# HpcH_HpaI domain-containing protein (VIT_02s0025g02430), Vitis vinifera [F6HU67]

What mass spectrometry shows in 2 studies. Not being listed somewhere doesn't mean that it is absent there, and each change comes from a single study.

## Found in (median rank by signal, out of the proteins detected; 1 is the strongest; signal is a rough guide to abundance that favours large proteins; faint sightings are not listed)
- berry mesocarp  no. 910 of 1400 (1 study)
- leaf (Vitis vinifera with Grapevine red blotch virus)  no. 2000 of 3000 (1 study)
- leaf petiole (Vitis vinifera with Grapevine red blotch virus)  no. 2700 of 4000 (1 study)

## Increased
- veraison vs pre-veraison, in berry mesocarp of Niagara Rosada grapevine: 1.8x (n=3)

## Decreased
- post-veraison vs veraison, in berry mesocarp of Niagara Rosada grapevine: 1.5x (n=3)